# Small ribosomal subunit protein bS6 (rpsF) in Bacillus subtilis

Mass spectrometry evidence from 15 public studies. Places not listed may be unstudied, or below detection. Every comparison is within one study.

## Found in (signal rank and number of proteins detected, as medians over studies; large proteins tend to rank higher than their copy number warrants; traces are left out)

- pellicle biofilm; no. 85 of 2500 (1 study)
- cultured cells; no. 71 of 1600 (9 studies, middle half 39 to 120)
- spores and germinating cells; no. 100 of 1500 (1 study)
- spores; no. 180 of 1500 (2 studies, 100 to 250)

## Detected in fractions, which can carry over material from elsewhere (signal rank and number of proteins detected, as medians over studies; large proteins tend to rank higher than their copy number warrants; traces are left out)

- cultured cells, soluble fraction; no. 59 of 1700 (1 study)
- cultured cells, cytosol; no. 56 of 930 (2 studies, 40 to 73)

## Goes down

- transition phase vs late exponential phase, wild type [Bacillus subtilis 168 cells grown in LB]: 1.7× (n=4)
- moderate high-pressure superdormant spores vs initial dormant spores [spores of Bacillus subtilis strain PS533]: 2.6× (n=4)